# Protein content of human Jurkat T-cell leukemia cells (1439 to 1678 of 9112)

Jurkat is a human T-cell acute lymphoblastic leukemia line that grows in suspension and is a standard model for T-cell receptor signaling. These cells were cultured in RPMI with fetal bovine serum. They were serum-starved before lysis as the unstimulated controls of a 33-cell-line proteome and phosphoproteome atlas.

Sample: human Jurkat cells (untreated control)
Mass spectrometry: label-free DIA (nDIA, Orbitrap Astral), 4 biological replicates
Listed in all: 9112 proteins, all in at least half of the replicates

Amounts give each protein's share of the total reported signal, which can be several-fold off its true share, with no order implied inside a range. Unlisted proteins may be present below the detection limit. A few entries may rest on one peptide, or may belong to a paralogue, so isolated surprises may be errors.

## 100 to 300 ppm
Gene	Accession	Protein
ADRM1	Q16186	Proteasomal ubiquitin receptor ADRM1
AGPS	O00116	Alkyldihydroxyacetonephosphate synthase, peroxisomal
AHNAK	Q09666	Neuroblast differentiation-associated protein AHNAK
AKR1B10	O60218	Aldo-keto reductase family 1 member B10
ALOX5AP	P20292	Arachidonate 5-lipoxygenase-activating protein
ANXA3	P12429	Annexin A3
AP1M1	Q9BXS5	AP-1 complex subunit mu-1
APEH	P13798	Acylamino-acid-releasing enzyme
ARHGAP1	Q07960	Rho GTPase-activating protein 1
ARHGAP15	Q53QZ3	Rho GTPase-activating protein 15
ARL8A	Q96BM9	ADP-ribosylation factor-like protein 8A
ARMT1	Q9H993	Damage-control phosphatase ARMT1
ATAD1	Q8NBU5	Outer mitochondrial transmembrane helix translocase
ATOX1	O00244	Copper transport protein ATOX1
ATP6V1B1	P15313	V-type proton ATPase subunit B, kidney isoform
BDH2	Q9BUT1	Dehydrogenase/reductase SDR family member 6
BTF3L4	Q96K17	Transcription factor BTF3 homolog 4
CARM1	Q86X55	Histone-arginine methyltransferase CARM1
CBX1	P83916	Chromobox protein homolog 1
CGGBP1	Q9UFW8	CGG triplet repeat-binding protein 1
CHRAC1	Q9NRG0	Chromatin accessibility complex protein 1
CLPX	O76031	ATP-dependent clpX-like chaperone, mitochondrial
CLUH	O75153	Clustered mitochondria protein homolog
CNOT1	A5YKK6	CCR4-NOT transcription complex subunit 1
COPS2	P61201	COP9 signalosome complex subunit 2
CPPED1	Q9BRF8	Serine/threonine-protein phosphatase CPPED1
CPSF1	Q10570	Cleavage and polyadenylation specificity factor subunit 1
CSNK2A2	P19784	Casein kinase II subunit alpha'
EIF2B3	Q9NR50	Translation initiation factor eIF2B subunit gamma
EIF4G3	O43432	Eukaryotic translation initiation factor 4 gamma 3
ELAVL4	P26378	ELAV-like protein 4
ELOC	Q15369	Elongin-C
ENSA	O43768	Alpha-endosulfine
FAM162A	Q96A26	Protein FAM162A
FKBP2	P26885	Peptidyl-prolyl cis-trans isomerase FKBP2
GALK1	P51570	Galactokinase
GLTP	Q9NZD2	Glycolipid transfer protein
GNAS	Q5JWF2	Guanine nucleotide-binding protein G(s) subunit alpha isoforms XLas
GTF2F1	P35269	General transcription factor IIF subunit 1
HAGH	Q16775	Hydroxyacylglutathione hydrolase, mitochondrial
HAT1	O14929	Histone acetyltransferase type B catalytic subunit
HINT2	Q9BX68	Adenosine 5'-monophosphoramidase HINT2
HSPA6	P17066	Heat shock 70 kDa protein 6
HUWE1	Q7Z6Z7	E3 ubiquitin-protein ligase HUWE1
IDH3B	O43837	Isocitrate dehydrogenase [NAD] subunit beta, mitochondrial
ISG15	P05161	Ubiquitin-like protein ISG15
IVD	P26440	Isovaleryl-CoA dehydrogenase, mitochondrial
KIF2A	O00139	Kinesin-like protein KIF2A
KTN1	Q86UP2	Kinectin
LAMTOR3	Q9UHA4	Ragulator complex protein LAMTOR3
LUC7L3	O95232	Luc7-like protein 3
LYPLAL1	Q5VWZ2	Lysophospholipase-like protein 1
MANSC4	A6NHS7	MANSC domain-containing protein 4
MESD	Q14696	LRP chaperone MESD
METAP1	P53582	Methionine aminopeptidase 1
METAP2	P50579	Methionine aminopeptidase 2
MGST3	O14880	Glutathione S-transferase 3, mitochondrial
MRPL19	P49406	Large ribosomal subunit protein bL19m
NAE1	Q13564	NEDD8-activating enzyme E1 regulatory subunit
NAGK	Q9UJ70	N-acetyl-D-glucosamine kinase
NCAPG	Q9BPX3	Condensin complex subunit 3
NCBP2	P52298	Nuclear cap-binding protein subunit 2
NDUFB11	Q9NX14	NADH dehydrogenase [ubiquinone] 1 beta subcomplex subunit 11, mitochondrial
NDUFB9	Q9Y6M9	NADH dehydrogenase [ubiquinone] 1 beta subcomplex subunit 9
NEK9	Q8TD19	Serine/threonine-protein kinase Nek9
NELFB	Q8WX92	Negative elongation factor B
NIPSNAP2	O75323	Protein NipSnap homolog 2
NLN	Q9BYT8	Neurolysin, mitochondrial
OSGEP	Q9NPF4	tRNA N6-adenosine threonylcarbamoyltransferase
P3H2	Q8IVL5	Prolyl 3-hydroxylase 2
PARN	O95453	Poly(A)-specific ribonuclease PARN
PFN3	P60673	Profilin-3
PI4KA	P42356	Phosphatidylinositol 4-kinase alpha
PITHD1	Q9GZP4	PITH domain-containing protein 1
POLD1	P28340	DNA polymerase delta catalytic subunit
PPP1CC	P36873	Serine/threonine-protein phosphatase PP1-gamma catalytic subunit
PTBP2	Q9UKA9	Polypyrimidine tract-binding protein 2
RAB35	Q15286	Ras-related protein Rab-35
RAB8A	P61006	Ras-related protein Rab-8A
RABL6	Q3YEC7	Rab-like protein 6
RBM4B	Q9BQ04	RNA-binding protein 4B
RER1	O15258	Protein RER1
RGPD8	O14715	RANBP2-like and GRIP domain-containing protein 8
RNASEH2A	O75792	Ribonuclease H2 subunit A
RPA2	P15927	Replication protein A 32 kDa subunit
RRP1	P56182	Ribosomal RNA processing protein 1 homolog A
RRP1B	Q14684	Ribosomal RNA processing protein 1 homolog B
SART3	Q15020	Spliceosome associated factor 3, U4/U6 recycling protein
SHMT1	P34896	Serine hydroxymethyltransferase, cytosolic
SIX5	Q8N196	Homeobox protein SIX5
SKIC8	Q9GZS3	Superkiller complex protein 8
SLC16A1	P53985	Monocarboxylate transporter 1
SLTM	Q9NWH9	SAFB-like transcription modulator
SMARCA4	P51532	SWI/SNF-related matrix-associated actin-dependent regulator of chromatin subfamily A member 4
SNAPIN	O95295	SNARE-associated protein Snapin
SNRPB2	P08579	U2 small nuclear ribonucleoprotein B''
SRPK1	Q96SB4	SRSF protein kinase 1
STAT1	P42224	Signal transducer and activator of transcription 1-alpha/beta
STAU1	O95793	Double-stranded RNA-binding protein Staufen homolog 1
STIM1	Q13586	Stromal interaction molecule 1
SUPT5H	O00267	Transcription elongation factor SPT5
TM9SF2	Q99805	Transmembrane 9 superfamily member 2
TMED10	P49755	Transmembrane emp24 domain-containing protein 10
TMED7	Q9Y3B3	Transmembrane emp24 domain-containing protein 7
TMEM43	Q9BTV4	Transmembrane protein 43
TNPO3	Q9Y5L0	Transportin-3
TP53RK	Q96S44	EKC/KEOPS complex subunit TP53RK
TRA2A	Q13595	Transformer-2 protein homolog alpha
TSR1	Q2NL82	Pre-rRNA-processing protein TSR1 homolog
TUBG1	P23258	Tubulin gamma-1 chain
UBA3	Q8TBC4	NEDD8-activating enzyme E1 catalytic subunit
UBE2G1	P62253	Ubiquitin-conjugating enzyme E2 G1
UBQLN4	Q9NRR5	Ubiquilin-4
UGP2	Q16851	UTP--glucose-1-phosphate uridylyltransferase
UQCRFS1P1	P0C7P4	Putative cytochrome b-c1 complex subunit Rieske-like protein 1
USP7	Q93009	Ubiquitin carboxyl-terminal hydrolase 7
VKORC1L1	Q8N0U8	Vitamin K epoxide reductase complex subunit 1-like protein 1
WDR82	Q6UXN9	WD repeat-containing protein 82
YES1	P07947	Tyrosine-protein kinase Yes
YRDC	Q86U90	Threonylcarbamoyl-AMP synthase
YTHDF2	Q9Y5A9	YTH domain-containing family protein 2

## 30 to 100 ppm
Gene name	Accession	Description
ACACA	Q13085	Acetyl-CoA carboxylase 1
ARHGAP32	A7KAX9	Rho GTPase-activating protein 32
ARPP19	P56211	cAMP-regulated phosphoprotein 19
ASAH1	Q13510	Acid ceramidase
ASF1A	Q9Y294	Histone chaperone ASF1A
ATP6V0D1	P61421	V-type proton ATPase subunit d 1
BUD31	P41223	Protein BUD31 homolog
CAB39L	Q9H9S4	Calcium-binding protein 39-like
CAPNS1	P04632	Calpain small subunit 1
CASP3	P42574	Caspase-3
CCAR1	Q8IX12	Cell division cycle and apoptosis regulator protein 1
CD3G	P09693	T-cell surface glycoprotein CD3 gamma chain
CFDP1	Q9UEE9	Craniofacial development protein 1
CLNS1A	P54105	Methylosome subunit pICln
CNP	P09543	2',3'-cyclic-nucleotide 3'-phosphodiesterase
DARS2	Q6PI48	Aspartate--tRNA ligase, mitochondrial
DCTPP1	Q9H773	dCTP pyrophosphatase 1
DHRS7	Q9Y394	Dehydrogenase/reductase SDR family member 7
DHX30	Q7L2E3	ATP-dependent RNA helicase DHX30
DIABLO	Q9NR28	Diablo IAP-binding mitochondrial protein
DUOX1	Q9NRD9	Dual oxidase 1
EHD4	Q9H223	EH domain-containing protein 4
EIF1AY	O14602	Eukaryotic translation initiation factor 1A, Y-chromosomal
EPDR1	Q9UM22	Mammalian ependymin-related protein 1
EXOSC3	Q9NQT5	Exosome complex component RRP40
FAM136A	Q96C01	Protein FAM136A
FANCI	Q9NVI1	Fanconi anemia group I protein
FRG1	Q14331	Protein FRG1
FSCN1	Q16658	Fascin
FUBP3	Q96I24	Far upstream element-binding protein 3
GAPVD1	Q14C86	GTPase-activating protein and VPS9 domain-containing protein 1
GCN1	Q92616	Stalled ribosome sensor GCN1
GDI1	P31150	Rab GDP dissociation inhibitor alpha
GNB1	P62873	Guanine nucleotide-binding protein G(I)/G(S)/G(T) subunit beta-1
GORASP2	Q9H8Y8	Golgi reassembly-stacking protein 2
GPS1	Q13098	COP9 signalosome complex subunit 1
GTF2B	Q00403	Transcription initiation factor IIB
GTF2IRD2B	Q6EKJ0	General transcription factor II-I repeat domain-containing protein 2B
GTSF1	Q8WW33	Gametocyte-specific factor 1
HK1	P19367	Hexokinase-1
HPGD	P15428	15-hydroxyprostaglandin dehydrogenase [NAD(+)]
HSPA14	Q0VDF9	Heat shock 70 kDa protein 14
ILKAP	Q9H0C8	Integrin-linked kinase-associated serine/threonine phosphatase 2C
IRF2BP2	Q7Z5L9	Interferon regulatory factor 2-binding protein 2
KRT14	P02533	Keratin, type I cytoskeletal 14
KRT8	P05787	Keratin, type II cytoskeletal 8
LCK	P06239	Tyrosine-protein kinase Lck
LCP2	Q13094	Lymphocyte cytosolic protein 2
LSM14A	Q8ND56	Protein LSM14 homolog A
MAP1LC3B2/MAP1LC3B	A6NCE7	Microtubule-associated protein 1 light chain 3 beta 2
MAP2K2	P36507	Dual specificity mitogen-activated protein kinase kinase 2
MRPL9	Q9BYD2	Large ribosomal subunit protein bL9m
MRPS17	Q9Y2R5	Small ribosomal subunit protein uS17m
MRPS22	P82650	Small ribosomal subunit protein mS22
MRPS7	Q9Y2R9	Small ribosomal subunit protein uS7m
NAPG	Q99747	Gamma-soluble NSF attachment protein
NCAPD2	Q15021	Condensin complex subunit 1
NCK1	P16333	SH2/SH3 adapter protein NCK1
NDUFS2	O75306	NADH dehydrogenase [ubiquinone] iron-sulfur protein 2, mitochondrial
NDUFV1	P49821	NADH dehydrogenase [ubiquinone] flavoprotein 1, mitochondrial
NOB1	Q9ULX3	RNA-binding protein NOB1
NPLOC4	Q8TAT6	Nuclear protein localization protein 4 homolog
NRAS	P01111	GTPase NRas
NT5DC1	Q5TFE4	5'-nucleotidase domain-containing protein 1
NUP155	O75694	Nuclear pore complex protein Nup155
OCIAD2	Q56VL3	OCIA domain-containing protein 2
OXCT1	P55809	Succinyl-CoA:3-ketoacid coenzyme A transferase 1, mitochondrial
PAAF1	Q9BRP4	Proteasomal ATPase-associated factor 1
PIN4	Q9Y237	Peptidyl-prolyl cis-trans isomerase NIMA-interacting 4
POLDIP3	Q9BY77	Polymerase delta-interacting protein 3
POLR2B	P30876	DNA-directed RNA polymerase II subunit RPB2
POR	P16435	NADPH--cytochrome P450 reductase
PPP3CB	P16298	Serine/threonine-protein phosphatase 2B catalytic subunit beta isoform
PREP	P48147	Prolyl endopeptidase
PRPSAP1	Q14558	Phosphoribosyl pyrophosphate synthase-associated protein 1
PRRC1	Q96M27	Protein PRRC1
PTPN11	Q06124	Tyrosine-protein phosphatase non-receptor type 11
PUM3	Q15397	Pumilio homolog 3
RAB1A	P62820	Ras-related protein Rab-1A
RAE1	P78406	mRNA export factor RAE1
RANBP2	P49792	E3 SUMO-protein ligase RanBP2
RAVER1	Q8IY67	Ribonucleoprotein PTB-binding 1
RBM10	P98175	RNA-binding protein 10
RBM42	Q9BTD8	RNA-binding protein 42
RNF185	Q96GF1	E3 ubiquitin-protein ligase RNF185
RPP30	P78346	Ribonuclease P protein subunit p30
RTN3	O95197	Reticulon-3
SAAL1	Q96ER3	Protein SAAL1
SAFB	Q15424	Scaffold attachment factor B1
SCAMP3	O14828	Secretory carrier-associated membrane protein 3
SCFD1	Q8WVM8	Sec1 family domain-containing protein 1
SERPINB8	P50452	Serpin B8
SLC25A10	Q9UBX3	Mitochondrial dicarboxylate carrier
SMCHD1	A6NHR9	Structural maintenance of chromosomes flexible hinge domain-containing protein 1
SNAP29	O95721	Synaptosomal-associated protein 29
SNX9	Q9Y5X1	Sorting nexin-9
TACC2	O95359	Transforming acidic coiled-coil-containing protein 2
TFG	Q92734	Protein TFG
THEMIS	Q8N1K5	Protein THEMIS
THOC3	Q96J01	THO complex subunit 3
THOC6	Q86W42	THO complex subunit 6
TIGAR	Q9NQ88	Fructose-2,6-bisphosphatase TIGAR
TMEM123	Q8N131	Porimin
TMEM69	Q5SWH9	Transmembrane protein 69
TOMM6	Q96B49	Mitochondrial import receptor subunit TOM6 homolog
TOMM70	O94826	Mitochondrial import receptor subunit TOM70
TTC4	O95801	Tetratricopeptide repeat protein 4
UAP1	Q16222	UDP-N-acetylhexosamine pyrophosphorylase
UBE2S	Q16763	Ubiquitin-conjugating enzyme E2 S
UCHL5	Q9Y5K5	Ubiquitin carboxyl-terminal hydrolase isozyme L5
UFL1	O94874	E3 UFM1-protein ligase 1
UTP14A	Q9BVJ6	U3 small nucleolar RNA-associated protein 14 homolog A
VPS25	Q9BRG1	Vacuolar protein-sorting-associated protein 25
WDR5	P61964	WD repeat-containing protein 5
XPO7	Q9UIA9	Exportin-7
XPOT	O43592	Exportin-T
YKT6	O15498	Synaptobrevin homolog YKT6
YME1L1	Q96TA2	ATP-dependent zinc metalloprotease YME1L1
ZMPSTE24	O75844	CAAX prenyl protease 1 homolog